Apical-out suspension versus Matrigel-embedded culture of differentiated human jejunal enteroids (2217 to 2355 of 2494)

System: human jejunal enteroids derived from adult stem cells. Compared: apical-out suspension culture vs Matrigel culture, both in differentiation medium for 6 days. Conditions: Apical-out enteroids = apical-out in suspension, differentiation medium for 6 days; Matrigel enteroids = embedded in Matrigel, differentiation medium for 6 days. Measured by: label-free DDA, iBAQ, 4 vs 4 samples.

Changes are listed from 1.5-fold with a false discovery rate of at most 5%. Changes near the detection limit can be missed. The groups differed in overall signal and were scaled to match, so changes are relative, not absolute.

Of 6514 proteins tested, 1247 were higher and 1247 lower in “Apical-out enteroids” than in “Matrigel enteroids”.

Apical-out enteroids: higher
{"Gene name": "ACOT8", "Protein name": "Acyl-coenzyme A thioesterase 8", "Fold change": "1.7-fold", "Replicates agreeing": "4/4"}
{"Gene name": "RBP1", "Protein name": "Retinol-binding protein 1", "Fold change": "1.7-fold", "Replicates agreeing": "4/4"}
{"Gene name": "HSDL2", "Protein name": "Hydroxysteroid dehydrogenase-like protein 2", "Fold change": "1.7-fold", "Replicates agreeing": "4/4"}
{"Gene name": "NCOA6", "Protein name": "Nuclear receptor coactivator 6", "Fold change": "1.7-fold", "Replicates agreeing": "4/4"}
{"Gene name": "NDUFB3", "Protein name": "NADH dehydrogenase [ubiquinone] 1 beta subcomplex subunit 3", "Fold change": "1.7-fold", "Replicates agreeing": "4/4"}
{"Gene name": "ATP6V0C", "Protein name": "V-type proton ATPase 16 kDa proteolipid subunit c", "Fold change": "1.7-fold", "Replicates agreeing": "4/4"}
{"Gene name": "AP2M1", "Protein name": "AP-2 complex subunit mu", "Fold change": "1.7-fold", "Replicates agreeing": "4/4"}
{"Gene name": "PXMP4", "Protein name": "Peroxisomal membrane protein 4", "Fold change": "1.7-fold", "Replicates agreeing": "4/4"}
{"Gene name": "MYO5B", "Protein name": "Unconventional myosin-Vb", "Fold change": "1.7-fold", "Replicates agreeing": "4/4"}
{"Gene name": "TPM3", "Protein name": "Tropomyosin alpha-3 chain", "Fold change": "1.7-fold", "Replicates agreeing": "4/4"}
{"Gene name": "SAR1B", "Protein name": "Small COPII coat GTPase SAR1B", "Fold change": "1.7-fold", "Replicates agreeing": "4/4"}
{"Gene name": "PCYT2", "Protein name": "Ethanolamine-phosphate cytidylyltransferase", "Fold change": "1.7-fold", "Replicates agreeing": "4/4"}
{"Gene name": "AK3", "Protein name": "GTP:AMP phosphotransferase AK3, mitochondrial", "Fold change": "1.7-fold", "Replicates agreeing": "4/4"}
{"Gene name": "PMM2", "Protein name": "Phosphomannomutase 2", "Fold change": "1.7-fold", "Replicates agreeing": "4/4"}
{"Gene name": "ERBIN", "Protein name": "Erbin", "Fold change": "1.7-fold", "Replicates agreeing": "4/4"}
{"Gene name": "EXOC3", "Protein name": "Exocyst complex component 3", "Fold change": "1.7-fold", "Replicates agreeing": "4/4"}
{"Gene name": "AGPAT2", "Protein name": "1-acyl-sn-glycerol-3-phosphate acyltransferase beta", "Fold change": "1.7-fold", "Replicates agreeing": "4/4"}
{"Gene name": "ARPC5", "Protein name": "Actin-related protein 2/3 complex subunit 5", "Fold change": "1.7-fold", "Replicates agreeing": "4/4"}
{"Gene name": "LY75", "Protein name": "Lymphocyte antigen 75", "Fold change": "1.7-fold", "Replicates agreeing": "4/4"}
{"Gene name": "PPP2R1A", "Protein name": "Serine/threonine-protein phosphatase 2A 65 kDa regulatory subunit A alpha isoform", "Fold change": "1.7-fold", "Replicates agreeing": "4/4"}
{"Gene name": "FUCA2", "Protein name": "Plasma alpha-L-fucosidase", "Fold change": "1.7-fold", "Replicates agreeing": "4/4"}
{"Gene name": "SEPTIN11", "Protein name": "Septin-11", "Fold change": "1.7-fold", "Replicates agreeing": "4/4"}
{"Gene name": "EIF4A2", "Protein name": "Eukaryotic initiation factor 4A-II", "Fold change": "1.7-fold", "Replicates agreeing": "4/4"}
{"Gene name": "Surf4", "Protein name": "Surfeit locus protein 4", "Fold change": "1.7-fold", "Replicates agreeing": "4/4"}
{"Gene name": "NIT1", "Protein name": "Deaminated glutathione amidase", "Fold change": "1.7-fold", "Replicates agreeing": "4/4"}
{"Gene name": "PAK2", "Protein name": "Serine/threonine-protein kinase PAK 2", "Fold change": "1.7-fold", "Replicates agreeing": "4/4"}
{"Gene name": "PDZD11", "Protein name": "PDZ domain-containing protein 11", "Fold change": "1.7-fold", "Replicates agreeing": "4/4"}
{"Gene name": "SHPK", "Protein name": "Sedoheptulokinase", "Fold change": "1.7-fold", "Replicates agreeing": "4/4"}
{"Gene name": "NSF", "Protein name": "Vesicle-fusing ATPase", "Fold change": "1.7-fold", "Replicates agreeing": "4/4"}
{"Gene name": "AHNAK", "Protein name": "Neuroblast differentiation-associated protein AHNAK", "Fold change": "1.7-fold", "Replicates agreeing": "4/4"}
{"Gene name": "RHOF", "Protein name": "Rho-related GTP-binding protein RhoF", "Fold change": "1.7-fold", "Replicates agreeing": "4/4"}
{"Gene name": "CDK5RAP3", "Protein name": "CDK5 regulatory subunit-associated protein 3", "Fold change": "1.7-fold", "Replicates agreeing": "4/4"}
{"Gene name": "PNP", "Protein name": "Purine nucleoside phosphorylase", "Fold change": "1.7-fold", "Replicates agreeing": "4/4"}
{"Gene name": "CHCHD3", "Protein name": "MICOS complex subunit MIC19", "Fold change": "1.7-fold", "Replicates agreeing": "4/4"}
{"Gene name": "IDH3B", "Protein name": "Isocitrate dehydrogenase [NAD] subunit beta, mitochondrial", "Fold change": "1.7-fold", "Replicates agreeing": "4/4"}
{"Gene name": "ATP5PF", "Protein name": "ATP synthase peripheral stalk subunit F6, mitochondrial", "Fold change": "1.7-fold", "Replicates agreeing": "4/4"}
{"Gene name": "PGM2", "Protein name": "Phosphopentomutase", "Fold change": "1.7-fold", "Replicates agreeing": "4/4"}
{"Gene name": "NUCB1", "Protein name": "Nucleobindin-1", "Fold change": "1.7-fold", "Replicates agreeing": "4/4"}
{"Gene name": "TMEM102", "Protein name": "Transmembrane protein 102", "Fold change": "1.7-fold", "Replicates agreeing": "4/4"}
{"Gene name": "AP1G1", "Protein name": "AP-1 complex subunit gamma-1", "Fold change": "1.7-fold", "Replicates agreeing": "4/4"}
{"Gene name": "WASHC4", "Protein name": "WASH complex subunit 4", "Fold change": "1.7-fold", "Replicates agreeing": "4/4"}
{"Gene name": "OPA1", "Protein name": "Dynamin-like GTPase OPA1, mitochondrial", "Fold change": "1.7-fold", "Replicates agreeing": "4/4"}
{"Gene name": "MAP2K2", "Protein name": "Dual specificity mitogen-activated protein kinase kinase 2", "Fold change": "1.7-fold", "Replicates agreeing": "4/4"}
{"Gene name": "CLPTM1", "Protein name": "Putative lipid scramblase CLPTM1", "Fold change": "1.7-fold", "Replicates agreeing": "4/4"}
{"Gene name": "ABHD6", "Protein name": "Monoacylglycerol lipase ABHD6", "Fold change": "1.7-fold", "Replicates agreeing": "4/4"}
{"Gene name": "YWHAZ", "Protein name": "14-3-3 protein zeta/delta", "Fold change": "1.7-fold", "Replicates agreeing": "4/4"}
{"Gene name": "SNX2", "Protein name": "Sorting nexin-2", "Fold change": "1.7-fold", "Replicates agreeing": "4/4"}
{"Gene name": "ATP6V0A1", "Protein name": "V-type proton ATPase 116 kDa subunit a 1", "Fold change": "1.7-fold", "Replicates agreeing": "4/4"}
{"Gene name": "Ap2s1", "Protein name": "AP-2 complex subunit sigma", "Fold change": "1.7-fold", "Replicates agreeing": "4/4"}
{"Gene name": "UBE2V1", "Protein name": "Ubiquitin-conjugating enzyme E2 variant 1", "Fold change": "1.7-fold", "Replicates agreeing": "4/4"}
{"Gene name": "Ywhag", "Protein name": "14-3-3 protein gamma", "Fold change": "1.7-fold", "Replicates agreeing": "4/4"}
{"Gene name": "CAPZA1", "Protein name": "F-actin-capping protein subunit alpha-1", "Fold change": "1.7-fold", "Replicates agreeing": "4/4"}
{"Gene name": "SYNJ2BP", "Protein name": "Synaptojanin-2-binding protein", "Fold change": "1.7-fold", "Replicates agreeing": "4/4"}
{"Gene name": "CAPNS1", "Protein name": "Calpain small subunit 1", "Fold change": "1.7-fold", "Replicates agreeing": "4/4"}
{"Gene name": "ATP6V1B2", "Protein name": "V-type proton ATPase subunit B, brain isoform", "Fold change": "1.7-fold", "Replicates agreeing": "4/4"}
{"Gene name": "SLC25A5", "Protein name": "ADP/ATP translocase 2", "Fold change": "1.7-fold", "Replicates agreeing": "4/4"}
{"Gene name": "CTSE", "Protein name": "Cathepsin E", "Fold change": "1.6-fold", "Replicates agreeing": "4/4"}
{"Gene name": "PRKAR2A", "Protein name": "cAMP-dependent protein kinase type II-alpha regulatory subunit", "Fold change": "1.6-fold", "Replicates agreeing": "4/4"}
{"Gene name": "MTCH1", "Protein name": "Mitochondrial carrier homolog 1", "Fold change": "1.6-fold", "Replicates agreeing": "4/4"}
{"Gene name": "SPR", "Protein name": "Sepiapterin reductase", "Fold change": "1.6-fold", "Replicates agreeing": "4/4"}
{"Gene name": "HLA-A", "Protein name": "HLA class I histocompatibility antigen, A alpha chain", "Fold change": "1.6-fold", "Replicates agreeing": "4/4"}
{"Gene name": "VPS26C", "Protein name": "Vacuolar protein sorting-associated protein 26C", "Fold change": "1.6-fold", "Replicates agreeing": "4/4"}
{"Gene name": "ABCF3", "Protein name": "ATP-binding cassette sub-family F member 3", "Fold change": "1.6-fold", "Replicates agreeing": "4/4"}
{"Gene name": "PGM1", "Protein name": "Phosphoglucomutase-1", "Fold change": "1.6-fold", "Replicates agreeing": "4/4"}
{"Gene name": "SLC35A4", "Protein name": "SLC35A4 upstream open reading frame protein", "Fold change": "1.6-fold", "Replicates agreeing": "4/4"}
{"Gene name": "GPD2", "Protein name": "Glycerol-3-phosphate dehydrogenase, mitochondrial", "Fold change": "1.6-fold", "Replicates agreeing": "4/4"}
{"Gene name": "EPG5", "Protein name": "Ectopic P granules protein 5 homolog", "Fold change": "1.6-fold", "Replicates agreeing": "4/4"}
{"Gene name": "BCAP31", "Protein name": "B-cell receptor-associated protein 31", "Fold change": "1.6-fold", "Replicates agreeing": "4/4"}
{"Gene name": "NUCB2", "Protein name": "Nucleobindin-2", "Fold change": "1.6-fold", "Replicates agreeing": "4/4"}

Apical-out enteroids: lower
{"Gene": "NUDCD1", "Protein name": "NudC domain-containing protein 1", "Fold change": "1.7-fold", "Replicates agreeing": "4/4"}
{"Gene": "NPM1", "Protein name": "Nucleophosmin", "Fold change": "1.7-fold", "Replicates agreeing": "4/4"}
{"Gene": "Rps24", "Protein name": "Small ribosomal subunit protein eS24", "Fold change": "1.7-fold", "Replicates agreeing": "4/4"}
{"Gene": "TIMM8B", "Protein name": "Mitochondrial import inner membrane translocase subunit Tim8 B", "Fold change": "1.7-fold", "Replicates agreeing": "4/4"}
{"Gene": "SEC16A", "Protein name": "Protein transport protein Sec16A", "Fold change": "1.7-fold", "Replicates agreeing": "4/4"}
{"Gene": "GIT1", "Protein name": "ARF GTPase-activating protein GIT1", "Fold change": "1.7-fold", "Replicates agreeing": "4/4"}
{"Gene": "ARL2", "Protein name": "ADP-ribosylation factor-like protein 2", "Fold change": "1.7-fold", "Replicates agreeing": "4/4"}
{"Gene": "ACSL3", "Protein name": "Fatty acid CoA ligase Acsl3", "Fold change": "1.7-fold", "Replicates agreeing": "4/4"}
{"Gene": "PAICS", "Protein name": "Bifunctional phosphoribosylaminoimidazole carboxylase/phosphoribosylaminoimidazole succinocarboxamide synthetase", "Fold change": "1.7-fold", "Replicates agreeing": "4/4"}
{"Gene": "PAXX", "Protein name": "Protein PAXX", "Fold change": "1.7-fold", "Replicates agreeing": "4/4"}
{"Gene": "SCFD2", "Protein name": "Sec1 family domain-containing protein 2", "Fold change": "1.7-fold", "Replicates agreeing": "4/4"}
{"Gene": "KYAT3", "Protein name": "Kynurenine--oxoglutarate transaminase 3", "Fold change": "1.6-fold", "Replicates agreeing": "4/4"}
{"Gene": "DRAP1", "Protein name": "Dr1-associated corepressor", "Fold change": "1.6-fold", "Replicates agreeing": "4/4"}
{"Gene": "RPSA/RPSA2", "Protein name": "Small ribosomal subunit protein uS2", "Fold change": "1.6-fold", "Replicates agreeing": "4/4"}
{"Gene": "SF3B2", "Protein name": "Splicing factor 3B subunit 2", "Fold change": "1.6-fold", "Replicates agreeing": "4/4"}
{"Gene": "Msi2", "Protein name": "RNA-binding protein Musashi homolog 2", "Fold change": "1.6-fold", "Replicates agreeing": "4/4"}
{"Gene": "COMMD5", "Protein name": "COMM domain-containing protein 5", "Fold change": "1.6-fold", "Replicates agreeing": "4/4"}
{"Gene": "WDR77", "Protein name": "Methylosome protein WDR77", "Fold change": "1.6-fold", "Replicates agreeing": "4/4"}
{"Gene": "RANBP3", "Protein name": "Ran-binding protein 3", "Fold change": "1.6-fold", "Replicates agreeing": "4/4"}
{"Gene": "Rpl15", "Protein name": "Large ribosomal subunit protein eL15", "Fold change": "1.6-fold", "Replicates agreeing": "4/4"}
{"Gene": "HUWE1", "Protein name": "E3 ubiquitin-protein ligase HUWE1", "Fold change": "1.6-fold", "Replicates agreeing": "4/4"}
{"Gene": "CLASP1", "Protein name": "CLIP-associating protein 1", "Fold change": "1.6-fold", "Replicates agreeing": "4/4"}
{"Gene": "FAM83H", "Protein name": "Protein FAM83H", "Fold change": "1.6-fold", "Replicates agreeing": "4/4"}
{"Gene": "SFXN2", "Protein name": "Sideroflexin-2", "Fold change": "1.6-fold", "Replicates agreeing": "4/4"}
{"Gene": "Etf1", "Protein name": "Eukaryotic peptide chain release factor subunit 1", "Fold change": "1.6-fold", "Replicates agreeing": "4/4"}
{"Gene": "STT3A", "Protein name": "Dolichyl-diphosphooligosaccharide--protein glycosyltransferase subunit STT3A", "Fold change": "1.6-fold", "Replicates agreeing": "4/4"}
{"Gene": "IMPA2", "Protein name": "Inositol monophosphatase 2", "Fold change": "1.6-fold", "Replicates agreeing": "4/4"}
{"Gene": "RPL5", "Protein name": "Large ribosomal subunit protein uL18", "Fold change": "1.6-fold", "Replicates agreeing": "4/4"}
{"Gene": "Rpl12", "Protein name": "Large ribosomal subunit protein uL11", "Fold change": "1.6-fold", "Replicates agreeing": "4/4"}
{"Gene": "PPID", "Protein name": "Peptidyl-prolyl cis-trans isomerase D", "Fold change": "1.6-fold", "Replicates agreeing": "4/4"}
{"Gene": "Rps18", "Protein name": "Small ribosomal subunit protein uS13", "Fold change": "1.6-fold", "Replicates agreeing": "4/4"}
{"Gene": "SRM", "Protein name": "Spermidine synthase", "Fold change": "1.6-fold", "Replicates agreeing": "4/4"}
{"Gene": "C1orf122", "Protein name": "Uncharacterized protein C1orf122", "Fold change": "1.6-fold", "Replicates agreeing": "4/4"}
{"Gene": "PFN2", "Protein name": "Profilin-2", "Fold change": "1.6-fold", "Replicates agreeing": "4/4"}
{"Gene": "PSMB5", "Protein name": "Proteasome subunit beta type-5", "Fold change": "1.6-fold", "Replicates agreeing": "4/4"}
{"Gene": "CPSF1", "Protein name": "Cleavage and polyadenylation specificity factor subunit 1", "Fold change": "1.6-fold", "Replicates agreeing": "4/4"}
{"Gene": "UFD1", "Protein name": "Ubiquitin recognition factor in ER-associated degradation protein 1", "Fold change": "1.6-fold", "Replicates agreeing": "4/4"}
{"Gene": "DNAJA3", "Protein name": "DnaJ homolog subfamily A member 3, mitochondrial", "Fold change": "1.6-fold", "Replicates agreeing": "4/4"}
{"Gene": "Rps15a", "Protein name": "Small ribosomal subunit protein uS8", "Fold change": "1.6-fold", "Replicates agreeing": "4/4"}
{"Gene": "RPS5", "Protein name": "Small ribosomal subunit protein uS7", "Fold change": "1.6-fold", "Replicates agreeing": "4/4"}
{"Gene": "FLNA", "Protein name": "Filamin-A", "Fold change": "1.6-fold", "Replicates agreeing": "4/4"}
{"Gene": "GART", "Protein name": "Trifunctional purine biosynthetic protein adenosine-3", "Fold change": "1.6-fold", "Replicates agreeing": "4/4"}
{"Gene": "ASPSCR1", "Protein name": "Tether containing UBX domain for GLUT4", "Fold change": "1.6-fold", "Replicates agreeing": "4/4"}
{"Gene": "Eif1ax/Eif1a", "Protein name": "Eukaryotic translation initiation factor 1A, X-chromosomal", "Fold change": "1.6-fold", "Replicates agreeing": "4/4"}
{"Gene": "UBE2D3", "Protein name": "Ubiquitin-conjugating enzyme E2 D3", "Fold change": "1.6-fold", "Replicates agreeing": "4/4"}
{"Gene": "PGP", "Protein name": "Glycerol-3-phosphate phosphatase", "Fold change": "1.6-fold", "Replicates agreeing": "4/4"}
{"Gene": "BCS1L", "Protein name": "Mitochondrial chaperone BCS1", "Fold change": "1.6-fold", "Replicates agreeing": "4/4"}
{"Gene": "RPS2", "Protein name": "Small ribosomal subunit protein uS5", "Fold change": "1.6-fold", "Replicates agreeing": "4/4"}
{"Gene": "EIF3F", "Protein name": "Eukaryotic translation initiation factor 3 subunit F", "Fold change": "1.6-fold", "Replicates agreeing": "4/4"}
{"Gene": "UBAP2L", "Protein name": "Ubiquitin-associated protein 2-like", "Fold change": "1.6-fold", "Replicates agreeing": "4/4"}
{"Gene": "YTHDF2", "Protein name": "YTH domain-containing family protein 2", "Fold change": "1.6-fold", "Replicates agreeing": "4/4"}
{"Gene": "FLOT1", "Protein name": "Flotillin-1", "Fold change": "1.6-fold", "Replicates agreeing": "4/4"}
{"Gene": "Rps17", "Protein name": "Small ribosomal subunit protein eS17", "Fold change": "1.6-fold", "Replicates agreeing": "4/4"}
{"Gene": "ADISSP", "Protein name": "Adipose-secreted signaling protein", "Fold change": "1.6-fold", "Replicates agreeing": "4/4"}
{"Gene": "Dynll1", "Protein name": "Dynein light chain 1, cytoplasmic", "Fold change": "1.6-fold", "Replicates agreeing": "4/4"}
{"Gene": "LAS1L", "Protein name": "Ribosomal biogenesis protein LAS1L", "Fold change": "1.6-fold", "Replicates agreeing": "4/4"}
{"Gene": "H2az1", "Protein name": "Histone H2A.Z", "Fold change": "1.6-fold", "Replicates agreeing": "4/4"}
{"Gene": "PRKDC", "Protein name": "DNA-dependent protein kinase catalytic subunit", "Fold change": "1.6-fold", "Replicates agreeing": "4/4"}
{"Gene": "OSBPL3", "Protein name": "Oxysterol-binding protein-related protein 3", "Fold change": "1.6-fold", "Replicates agreeing": "4/4"}
{"Gene": "SSR4", "Protein name": "Translocon-associated protein subunit delta", "Fold change": "1.6-fold", "Replicates agreeing": "4/4"}
{"Gene": "TMEM109", "Protein name": "Voltage-gated monoatomic cation channel TMEM109", "Fold change": "1.6-fold", "Replicates agreeing": "4/4"}
{"Gene": "IARS1", "Protein name": "Isoleucine--tRNA ligase, cytoplasmic", "Fold change": "1.6-fold", "Replicates agreeing": "4/4"}
{"Gene": "Eif4a1", "Protein name": "Eukaryotic initiation factor 4A-I", "Fold change": "1.6-fold", "Replicates agreeing": "4/4"}
{"Gene": "Rpl34", "Protein name": "Large ribosomal subunit protein eL34", "Fold change": "1.6-fold", "Replicates agreeing": "4/4"}
{"Gene": "UBXN7", "Protein name": "UBX domain-containing protein 7", "Fold change": "1.6-fold", "Replicates agreeing": "4/4"}
{"Gene": "SSB", "Protein name": "Lupus La protein", "Fold change": "1.6-fold", "Replicates agreeing": "4/4"}
{"Gene": "ADAR", "Protein name": "Double-stranded RNA-specific adenosine deaminase", "Fold change": "1.6-fold", "Replicates agreeing": "4/4"}
{"Gene": "EPB41L2", "Protein name": "Band 4.1-like protein 2", "Fold change": "1.6-fold", "Replicates agreeing": "4/4"}
{"Gene": "ESYT1", "Protein name": "Extended synaptotagmin-1", "Fold change": "1.6-fold", "Replicates agreeing": "4/4"}
{"Gene": "VARS1", "Protein name": "Valine--tRNA ligase", "Fold change": "1.6-fold", "Replicates agreeing": "4/4"}